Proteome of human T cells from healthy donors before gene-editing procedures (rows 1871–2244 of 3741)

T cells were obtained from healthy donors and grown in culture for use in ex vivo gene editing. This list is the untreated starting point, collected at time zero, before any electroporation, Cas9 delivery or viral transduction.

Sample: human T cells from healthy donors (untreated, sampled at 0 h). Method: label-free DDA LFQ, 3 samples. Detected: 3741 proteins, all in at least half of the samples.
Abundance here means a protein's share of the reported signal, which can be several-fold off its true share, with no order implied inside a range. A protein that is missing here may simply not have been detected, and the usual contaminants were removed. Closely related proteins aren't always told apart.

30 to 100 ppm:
Gene	Accession	Description
ACBD3	Q9H3P7	Golgi resident protein GCP60
BACC1	Q8IXM2	BPTF-associated chromatin complex component 1
BASP1	P80723	Brain acid soluble protein 1
BLM	P54132	RecQ-like DNA helicase BLM
BRI3BP	Q8WY22	BRI3-binding protein
CD6	P30203	T-cell differentiation antigen CD6
CDCA5	Q96FF9	Sororin
CISD2	Q8N5K1	CDGSH iron-sulfur domain-containing protein 2
COPS6	Q7L5N1	COP9 signalosome complex subunit 6
CSTF3	Q12996	Cleavage stimulation factor subunit 3
CTNNBL1	Q8WYA6	Beta-catenin-like protein 1
CUL3	Q13618	Cullin-3
CWF19L1	Q69YN2	CWF19-like protein 1
DCK	P27707	Deoxycytidine kinase
DCP1A	Q9NPI6	mRNA-decapping enzyme 1A
DPM3	Q9P2X0	Dolichol-phosphate mannosyltransferase subunit 3
EXOSC8	Q96B26	Exosome complex component RRP43
FYB1	O15117	FYN-binding protein 1
GLIPR2	Q9H4G4	Golgi-associated plant pathogenesis-related protein 1
GLYR1	Q49A26	Cytokine-like nuclear factor N-PAC
GOLGA2	Q08379	Golgin subfamily A member 2
HELLS	Q9NRZ9	Lymphoid-specific helicase
HEXB	P07686	Beta-hexosaminidase subunit beta
ICAM3	P32942	Intercellular adhesion molecule 3
LAS1L	Q9Y4W2	Ribosomal biogenesis protein LAS1L
LYPLA1	O75608	Acyl-protein thioesterase 1
MLKL	Q8NB16	Mixed lineage kinase domain-like protein
MPI	P34949	Mannose-6-phosphate isomerase
MRPL38	Q96DV4	Large ribosomal subunit protein mL38
NOC3L	Q8WTT2	Nucleolar complex protein 3 homolog
NOP9	Q86U38	Nucleolar protein 9
NUFIP2	Q7Z417	FMR1-interacting protein NUFIP2
OPTN	Q96CV9	Optineurin
PARN	O95453	Poly(A)-specific ribonuclease PARN
PCYT1A	P49585	Choline-phosphate cytidylyltransferase A
POLDIP3	Q9BY77	Polymerase delta-interacting protein 3
PREB	Q9HCU5	Guanine nucleotide-exchange factor SEC12
PTPRCAP	Q14761	Protein tyrosine phosphatase receptor type C-associated protein
PYCARD	Q9ULZ3	Apoptosis-associated speck-like protein containing a CARD
RAB3GAP1	Q15042	Rab3 GTPase-activating protein catalytic subunit
RAB5A	P20339	Ras-related protein Rab-5A
RNPEP	Q9H4A4	Aminopeptidase B
ROCK1	Q13464	Rho-associated protein kinase 1
RRP7A	Q9Y3A4	Ribosomal RNA-processing protein 7 homolog A
SAMM50	Q9Y512	Sorting and assembly machinery component 50 homolog
SERPINH1	P50454	Serpin H1
SIT1	Q9Y3P8	Signaling threshold-regulating transmembrane adapter 1
TBL1XR1/TBL1X	Q9BZK7	F-box-like/WD repeat-containing protein TBL1XR1
TSR1	Q2NL82	Pre-rRNA-processing protein TSR1 homolog
UBE2L6	O14933	Ubiquitin/ISG15-conjugating enzyme E2 L6
UBE3A	Q05086	Ubiquitin-protein ligase E3A
UFD1	Q92890	Ubiquitin recognition factor in ER-associated degradation protein 1
UQCR10	Q9UDW1	Cytochrome b-c1 complex subunit 9
URB1	O60287	Nucleolar pre-ribosomal-associated protein 1
UTP4	Q969X6	U3 small nucleolar RNA-associated protein 4 homolog
VAV1	P15498	Proto-oncogene vav
WASF2	Q9Y6W5	Actin-binding protein WASF2
WDR82	Q6UXN9	WD repeat-containing protein 82
YKT6	O15498	Synaptobrevin homolog YKT6

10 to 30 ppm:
Symbol	Accession	Name
AARS2	Q5JTZ9	Alanine--tRNA ligase, mitochondrial
ABI1	Q8IZP0	Abl interactor 1
ACAA1	P09110	3-ketoacyl-CoA thiolase, peroxisomal
ACADSB	P45954	Short/branched chain specific acyl-CoA dehydrogenase, mitochondrial
ACOT7	O00154	Cytosolic acyl coenzyme A thioester hydrolase
ACOT9	Q9Y305	Acyl-coenzyme A thioesterase 9, mitochondrial
ACOX1	Q15067	Peroxisomal acyl-coenzyme A oxidase 1
ACOX3	O15254	Peroxisomal acyl-coenzyme A oxidase 3
ACSL3	O95573	Fatty acid CoA ligase Acsl3
ACTBL2	Q562R1	Beta-actin-like protein 2
ADA	P00813	Adenosine deaminase
ADPGK	Q9BRR6	ADP-dependent glucokinase
AIMP2	Q13155	Aminoacyl tRNA synthase complex-interacting multifunctional protein 2
ALDH16A1	Q8IZ83	Aldehyde dehydrogenase family 16 member A1
ALDH6A1	Q02252	Methylmalonate-semialdehyde/malonate-semialdehyde dehydrogenase [acylating], mitochondrial
AMPD2	Q01433	AMP deaminase 2
ANKZF1	Q9H8Y5	tRNA endonuclease ANKZF1
AP2M1	Q96CW1	AP-2 complex subunit mu
AP3S1	Q92572	AP-3 complex subunit sigma-1
AQR	O60306	RNA helicase aquarius
ARFGAP2	Q8N6H7	ADP-ribosylation factor GTPase-activating protein 2
ARHGAP15	Q53QZ3	Rho GTPase-activating protein 15
ARHGAP30	Q7Z6I6	Rho GTPase-activating protein 30
ARHGEF6	Q15052	Rho guanine nucleotide exchange factor 6
ARMT1	Q9H993	Damage-control phosphatase ARMT1
ATOX1	O00244	Copper transport protein ATOX1
ATP13A1	Q9HD20	Endoplasmic reticulum transmembrane helix translocase
ATP5F1EP2/ATP5F1E	Q5VTU8	ATP synthase subunit epsilon-like protein, mitochondrial
ATP6V1G1	O75348	V-type proton ATPase subunit G 1
ATP6V1H	Q9UI12	V-type proton ATPase subunit H
ATXN2	H0YH87	Ataxin-2
BECN1	Q14457	Beclin-1
BIN2	Q9UBW5	Bridging integrator 2
BLVRA	P53004	Biliverdin reductase A
BUD31	P41223	Protein BUD31 homolog
CARHSP1	Q9Y2V2	Calcium-regulated heat-stable protein 1
CARMIL2	Q6F5E8	Capping protein, Arp2/3 and myosin-I linker protein 2
CASP3	P42574	Caspase-3
CBL	P22681	E3 ubiquitin-protein ligase CBL
CCDC51	Q96ER9	Mitochondrial potassium channel
CCDC86	Q9H6F5	Coiled-coil domain-containing protein 86
CCDC9	Q9Y3X0	Coiled-coil domain-containing protein 9
CCNT1	O60563	Cyclin-T1
CD2AP	Q9Y5K6	CD2-associated protein
CD2BP2	O95400	CD2 antigen cytoplasmic tail-binding protein 2
CD74	P04233	HLA class II histocompatibility antigen gamma chain
CD81	P60033	CD81 antigen
CDC40	O60508	Pre-mRNA-processing factor 17
CDK6	Q00534	Cyclin-dependent kinase 6
CHMP5	Q9NZZ3	Charged multivesicular body protein 5
CIAO2B	Q9Y3D0	Cytosolic iron-sulfur assembly component 2B
CIAPIN1	Q6FI81	Anamorsin
CLNS1A	P54105	Methylosome subunit pICln
CLPTM1	O96005	Putative lipid scramblase CLPTM1
CMAS	Q8NFW8	N-acylneuraminate cytidylyltransferase
CNOT9	Q92600	CCR4-NOT transcription complex subunit 9
COLGALT1	Q8NBJ5	Procollagen galactosyltransferase 1
COPS3	Q9UNS2	COP9 signalosome complex subunit 3
COPS7B	Q9H9Q2	COP9 signalosome complex subunit 7b
COPS8	Q99627	COP9 signalosome complex subunit 8
COX17	Q14061	Cytochrome c oxidase copper chaperone
CPT1A	P50416	Carnitine O-palmitoyltransferase 1, liver isoform
CPT2	P23786	Carnitine O-palmitoyltransferase 2, mitochondrial
CTDSPL2	Q05D32	CTD small phosphatase-like protein 2
CTTN	Q14247	Src substrate cortactin
CUL1	Q13616	Cullin-1
CUSTOS	Q96C57	Protein CUSTOS
CUTA	O60888	Protein CutA
CWC22	Q9HCG8	Pre-mRNA-splicing factor CWC22 homolog
CYC1	P08574	Cytochrome c1, heme protein, mitochondrial
CYP51A1	Q16850	Lanosterol 14-alpha demethylase
DCAF13	Q9NV06	DDB1- and CUL4-associated factor 13
DDI2	Q5TDH0	Protein DDI1 homolog 2
DDX10	Q13206	Probable ATP-dependent RNA helicase DDX10
DDX20	Q9UHI6	Probable ATP-dependent RNA helicase DDX20
DDX3Y	O15523	ATP-dependent RNA helicase DDX3Y
DDX52	Q9Y2R4	Probable ATP-dependent RNA helicase DDX52
DHODH	Q02127	Dihydroorotate dehydrogenase (quinone), mitochondrial
DHX29	Q7Z478	ATP-dependent RNA helicase DHX29
DNM1L	O00429	Dynamin-1-like protein
DRAP1	Q14919	Dr1-associated corepressor
DSP	P15924	Desmoplakin
DYNLRB1/DYNLRB2	Q9NP97	Dynein light chain roadblock-type 1
ECHDC1	Q9NTX5	Ethylmalonyl-CoA decarboxylase
EIF2B3	Q9NR50	Translation initiation factor eIF2B subunit gamma
EMC2	Q15006	ER membrane protein complex subunit 2
EMC7	Q9NPA0	Endoplasmic reticulum membrane protein complex subunit 7
EML2	O95834	Echinoderm microtubule-associated protein-like 2
EPB41L2	O43491	Band 4.1-like protein 2
EPS15	P42566	Epidermal growth factor receptor substrate 15
EPS15L1	Q9UBC2	Epidermal growth factor receptor substrate 15-like 1
EXOSC2	Q13868	Exosome complex component RRP4
EXOSC3	Q9NQT5	Exosome complex component RRP40
EXOSC4	Q9NPD3	Exosome complex component RRP41
FAM98A	Q8NCA5	Protein FAM98A
FANCI	Q9NVI1	Fanconi anemia group I protein
FGD3	Q5JSP0	FYVE, RhoGEF and PH domain-containing protein 3
FHOD1	Q9Y613	FH1/FH2 domain-containing protein 1
FIS1	Q9Y3D6	Mitochondrial fission 1 protein
FXN	Q16595	Frataxin, mitochondrial
FXR2	P51116	RNA-binding protein FXR2
GALK1	P51570	Galactokinase
GFUS	Q13630	GDP-L-fucose synthase
GGCT	O75223	Gamma-glutamylcyclotransferase
GIT1	Q9Y2X7	ARF GTPase-activating protein GIT1
GNL1	P36915	Guanine nucleotide-binding protein-like 1
GPX1	P07203	Glutathione peroxidase 1
GSS	P48637	Glutathione synthetase
HAGH	Q16775	Hydroxyacylglutathione hydrolase, mitochondrial
HEBP2	Q9Y5Z4	Heme-binding protein 2
HGS	O14964	Hepatocyte growth factor-regulated tyrosine kinase substrate
HMGCL	P35914	Hydroxymethylglutaryl-CoA lyase, mitochondrial
HNRNPH2	P55795	Heterogeneous nuclear ribonucleoprotein H2
HNRNPLL	Q8WVV9	Heterogeneous nuclear ribonucleoprotein L-like
HSP90AB4P	Q58FF6	Putative heat shock protein HSP 90-beta 4
IDE	P14735	Insulin-degrading enzyme
IL2RA	P01589	Interleukin-2 receptor subunit alpha
ILKAP	Q9H0C8	Integrin-linked kinase-associated serine/threonine phosphatase 2C
INCENP	Q9NQS7	Inner centromere protein
INF2	Q27J81	Inverted formin-2
INTS5	Q6P9B9	Integrator complex subunit 5
IPO8	O15397	Importin-8
IRF2BP2	Q7Z5L9	Interferon regulatory factor 2-binding protein 2
ISG15	P05161	Ubiquitin-like protein ISG15
ISOC1	Q96CN7	Isochorismatase domain-containing protein 1
ITPA	Q9BY32	Inosine triphosphate pyrophosphatase
ITPR1	Q14643	Inositol 1,4,5-trisphosphate-gated calcium channel ITPR1
ITPR2	Q14571	Inositol 1,4,5-trisphosphate-gated calcium channel ITPR2
JAGN1	Q8N5M9	Protein jagunal homolog 1
JPT2	Q9H910	Jupiter microtubule associated homolog 2
LACTB	P83111	Serine beta-lactamase-like protein LACTB, mitochondrial
LAMTOR1	Q6IAA8	Ragulator complex protein LAMTOR1
LAT	O43561	Linker for activation of T-cells family member 1
LIG3	P49916	DNA ligase 3
LRCH4	O75427	Leucine-rich repeat and calponin homology domain-containing protein 4
LSM7	Q9UK45	U6 snRNA-associated Sm-like protein LSm7
MAGT1	Q9H0U3	Dolichyl-diphosphooligosaccharide--protein glycosyltransferase subunit MAGT1
MAIP1	Q8WWC4	m-AAA protease-interacting protein 1, mitochondrial
MARCHF5	Q9NX47	E3 ubiquitin-protein ligase MARCHF5
MARCKSL1	P49006	MARCKS-related protein
MAVS	Q7Z434	Mitochondrial antiviral-signaling protein
MBD2	Q9UBB5	Methyl-CpG-binding domain protein 2
MBD3	O95983	Methyl-CpG-binding domain protein 3
MBOAT7	Q96N66	Membrane-bound acylglycerophosphatidylinositol O-acyltransferase MBOAT7
MCTS1/MCTS2	Q9ULC4	Malignant T-cell-amplified sequence 1
MDN1	Q9NU22	Midasin
MFF	Q9GZY8	Mitochondrial fission factor
MIA2	Q96PC5	Melanoma inhibitory activity protein 2
MIX23	Q4VC31	Protein MIX23
MLH1	P40692	DNA mismatch repair protein Mlh1
MMS19	Q96T76	MMS19 nucleotide excision repair protein homolog
MRPL37	Q9BZE1	Large ribosomal subunit protein mL37
MRPL49	Q13405	Large ribosomal subunit protein mL49
MRPS23	Q9Y3D9	Small ribosomal subunit protein mS23
MRPS25	P82663	Small ribosomal subunit protein mS25
MRPS27	Q92552	Small ribosomal subunit protein mS27
MYG1	Q9HB07	MYG1 exonuclease
MYH10	P35580	Myosin-10
MYH14	Q7Z406	Myosin-14
MYO5A	Q9Y4I1	Unconventional myosin-Va
MYOF	Q9NZM1	Myoferlin
NAXE	Q8NCW5	NAD(P)H-hydrate epimerase
NCAPG	Q9BPX3	Condensin complex subunit 3
NCOA5	Q9HCD5	Nuclear receptor coactivator 5
NDUFA2	O43678	NADH dehydrogenase [ubiquinone] 1 alpha subcomplex subunit 2
NDUFA4	O00483	Cytochrome c oxidase subunit NDUFA4
NDUFAF2	Q8N183	NADH dehydrogenase [ubiquinone] 1 alpha subcomplex assembly factor 2
NDUFB9	Q9Y6M9	NADH dehydrogenase [ubiquinone] 1 beta subcomplex subunit 9
NDUFS4	O43181	NADH dehydrogenase [ubiquinone] iron-sulfur protein 4, mitochondrial
NELFB	Q8WX92	Negative elongation factor B
NELFCD	Q8IXH7	Negative elongation factor C/D
NMD3	Q96D46	60S ribosomal export protein NMD3
NOL11	Q9H8H0	Nucleolar protein 11
NOL7	Q9UMY1	U3 small nucleolar RNA-associated protein NOL7
NOP10	Q9NPE3	H/ACA ribonucleoprotein complex subunit 3
NOP16	Q9Y3C1	Nucleolar protein 16
NOSIP	Q9Y314	Nitric oxide synthase-interacting protein
NRDC	O43847	Nardilysin
NUDCD1	Q96RS6	NudC domain-containing protein 1
NUP43	Q8NFH3	Nucleoporin Nup43
OGFR	Q9NZT2	Opioid growth factor receptor
OXA1L	Q15070	Mitochondrial inner membrane protein OXA1L
PAFAH1B3	Q15102	Platelet-activating factor acetylhydrolase IB subunit alpha1
PARP4	Q9UKK3	Protein mono-ADP-ribosyltransferase PARP4
PARVG	Q9HBI0	Gamma-parvin
PBDC1	Q9BVG4	Protein PBDC1
PBXIP1	Q96AQ6	Pre-B-cell leukemia transcription factor-interacting protein 1
PCM1	Q15154	Pericentriolar material 1 protein
PCYOX1	Q9UHG3	Prenylcysteine oxidase 1
PDHX	O00330	Pyruvate dehydrogenase protein X component, mitochondrial
PEA15	Q15121	Astrocytic phosphoprotein PEA-15
PELO	Q9BRX2	Protein pelota homolog
PEPD	P12955	Xaa-Pro dipeptidase
PEX14	O75381	Peroxisomal membrane protein PEX14
PGLS	O95336	6-phosphogluconolactonase
PICALM	Q13492	Phosphatidylinositol-binding clathrin assembly protein
PIK3CD	O00329	Phosphatidylinositol 4,5-bisphosphate 3-kinase catalytic subunit delta isoform
PIN1	Q13526	Peptidyl-prolyl cis-trans isomerase NIMA-interacting 1
PINX1	Q96BK5	PIN2/TERF1-interacting telomerase inhibitor 1
PITPNA	Q00169	Phosphatidylinositol transfer protein alpha isoform
PKN1	Q16512	Serine/threonine-protein kinase N1
PNPO	Q9NVS9	Pyridoxine-5'-phosphate oxidase
POLB	P06746	DNA polymerase beta
POLD1	P28340	DNA polymerase delta catalytic subunit
POLE3	Q9NRF9	DNA polymerase epsilon subunit 3
POLR1E	Q9GZS1	DNA-directed RNA polymerase I subunit RPA49
POP1	Q99575	Ribonucleases P/MRP protein subunit POP1
PPIE	Q9UNP9	Peptidyl-prolyl cis-trans isomerase E
PPIL3	Q9H2H8	Peptidyl-prolyl cis-trans isomerase-like 3
PPIL4	Q8WUA2	Peptidyl-prolyl cis-trans isomerase-like 4
PPP1R14B	Q96C90	Protein phosphatase 1 regulatory subunit 14B
PPP4R2	Q9NY27	Serine/threonine-protein phosphatase 4 regulatory subunit 2
PPP6R2	O75170	Serine/threonine-protein phosphatase 6 regulatory subunit 2
PPT1	P50897	Palmitoyl-protein thioesterase 1
PRNP	P04156	Major prion protein
PRPS2	P11908	Ribose-phosphate pyrophosphokinase 2
PSMF1	Q92530	Proteasome inhibitor PI31 subunit
PTCD3	Q96EY7	Small ribosomal subunit protein mS39
PTPA	Q15257	Serine/threonine-protein phosphatase 2A activator
PTRH2	Q9Y3E5	Peptidyl-tRNA hydrolase 2, mitochondrial
PURB	Q96QR8	Transcriptional regulator protein Pur-beta
PUS1	Q9Y606	Pseudouridylate synthase 1 homolog
PWP1	Q13610	Periodic tryptophan protein 1 homolog
PXN	P49023	Paxillin
QKI	Q96PU8	KH domain-containing RNA-binding protein QKI
RAB3GAP2	Q9H2M9	Rab3 GTPase-activating protein non-catalytic subunit
RAB5B	P61020	Ras-related protein Rab-5B
RACGAP1	Q9H0H5	Rac GTPase-activating protein 1
RANBP3	Q9H6Z4	Ran-binding protein 3
RAP1GDS1	P52306	Rap1 GTPase-GDP dissociation stimulator 1
RBM34	P42696	RNA-binding protein 34
RCN1	Q15293	Reticulocalbin-1
RCN2	Q14257	Reticulocalbin-2
RDX	P35241	Radixin
RHOT2	Q8IXI1	Mitochondrial Rho GTPase 2
RIOX2	Q8IUF8	Ribosomal oxygenase 2
RIPOR2	Q9Y4F9	Rho family-interacting cell polarization regulator 2
RMDN1	Q96DB5	Regulator of microtubule dynamics protein 1
RNASEH2A	O75792	Ribonuclease H2 subunit A
RNF126	Q9BV68	E3 ubiquitin-protein ligase RNF126
RNF40	O75150	E3 ubiquitin-protein ligase BRE1B
RPL7L1	Q6DKI1	Ribosomal protein uL30-like
RRP8	O43159	Ribosomal RNA-processing protein 8
RSU1	Q15404	Ras suppressor protein 1
RTN1	Q16799	Reticulon-1
S100A8	P05109	Protein S100-A8
SCAMP2	O15127	Secretory carrier-associated membrane protein 2
SDAD1	Q9NVU7	Protein SDA1 homolog
SEC11C	Q9BY50	Signal peptidase complex catalytic subunit SEC11C
SEC23A	Q15436	Protein transport protein Sec23A
SETD3	Q86TU7	Actin-histidine N-methyltransferase
SGTA	O43765	Small glutamine-rich tetratricopeptide repeat-containing protein alpha
SH3GLB1	Q9Y371	Endophilin-B1
SIPA1	Q96FS4	Signal-induced proliferation-associated protein 1
SKAP1	Q86WV1	Src kinase-associated phosphoprotein 1
SLC4A1AP	Q9BWU0	Kanadaptin
SMARCA4	P51532	SWI/SNF-related matrix-associated actin-dependent regulator of chromatin subfamily A member 4
SMARCE1	Q969G3	SWI/SNF-related matrix-associated actin-dependent regulator of chromatin subfamily E member 1
SNX5	Q9Y5X3	Sorting nexin-5
SP140	Q13342	Nuclear body protein SP140
SPAG9	O60271	C-Jun-amino-terminal kinase-interacting protein 4
SPN	P16150	Leukosialin
STAT2	P52630	Signal transducer and activator of transcription 2
STOM	P27105	Stomatin
STRBP	Q96SI9	Spermatid perinuclear RNA-binding protein
STX12	Q86Y82	Syntaxin-12
TARS2	Q9BW92	Threonine--tRNA ligase, mitochondrial
TBC1D9B	Q66K14	TBC1 domain family member 9B
TBL2	Q9Y4P3	Transducin beta-like protein 2
TERF2	Q15554	Telomeric repeat-binding factor 2
TEX264	Q9Y6I9	Testis-expressed protein 264
TGOLN2	O43493	Trans-Golgi network integral membrane protein 2
THOC6	Q86W42	THO complex subunit 6
TIA1	P31483	Cytotoxic granule associated RNA binding protein TIA1
TIMM10	P62072	Mitochondrial import inner membrane translocase subunit Tim10
TIMMDC1	Q9NPL8	Complex I assembly factor TIMMDC1, mitochondrial
TM9SF4	Q92544	Transmembrane 9 superfamily member 4
TMED7	Q9Y3B3	Transmembrane emp24 domain-containing protein 7
TMEM33	P57088	Transmembrane protein 33
TMUB1	Q9BVT8	Transmembrane and ubiquitin-like domain-containing protein 1
TMX4	Q9H1E5	Thioredoxin-related transmembrane protein 4
TOE1	Q96GM8	Target of EGR1 protein 1
TOMM5	Q8N4H5	Mitochondrial import receptor subunit TOM5 homolog
TP53BP1	Q12888	TP53-binding protein 1
TPP1	O14773	Tripeptidyl-peptidase 1
TRADD	Q15628	Tumor necrosis factor receptor type 1-associated DEATH domain protein
TRAM1	Q15629	Translocating chain-associated membrane protein 1
TRIM22	Q8IYM9	E3 ubiquitin-protein ligase TRIM22
TSFM	P43897	Elongation factor Ts, mitochondrial
TSNAX	Q99598	Translin-associated protein X
TTC1	Q99614	Tetratricopeptide repeat protein 1
TUBA1C	Q9BQE3	Tubulin alpha-1C chain
TUT7	Q5VYS8	Terminal uridylyltransferase 7
UBAP2	Q5T6F2	Ubiquitin-associated protein 2
UBXN4	Q92575	UBX domain-containing protein 4
UGDH	O60701	UDP-glucose 6-dehydrogenase
UNC45A	Q9H3U1	Protein unc-45 homolog A
USP15	Q9Y4E8	Ubiquitin carboxyl-terminal hydrolase 15
USP24	Q9UPU5	Ubiquitin carboxyl-terminal hydrolase 24
UTP18	Q9Y5J1	U3 small nucleolar RNA-associated protein 18 homolog
UTP6	Q9NYH9	U3 small nucleolar RNA-associated protein 6 homolog
VAMP3/VAMP2	Q15836	Vesicle-associated membrane protein 3
VAMP5	O95183	Vesicle-associated membrane protein 5
VPS4B	O75351	Vacuolar protein sorting-associated protein 4B
WBP2	Q969T9	WW domain-binding protein 2
WDR26	Q9H7D7	WD repeat-containing protein 26
WDR77	Q9BQA1	Methylosome protein WDR77
XRCC1	P18887	DNA repair protein XRCC1
XRN1	Q8IZH2	5'-3' exoribonuclease 1
YRDC	Q86U90	Threonylcarbamoyl-AMP synthase
YTHDF3	Q7Z739	YTH domain-containing family protein 3
YY1	P25490	Transcriptional repressor protein YY1
ZC3H14	Q6PJT7	Zinc finger CCCH domain-containing protein 14
ZC3H4	Q9UPT8	Zinc finger CCCH domain-containing protein 4
ZNRD2	O60232	Protein ZNRD2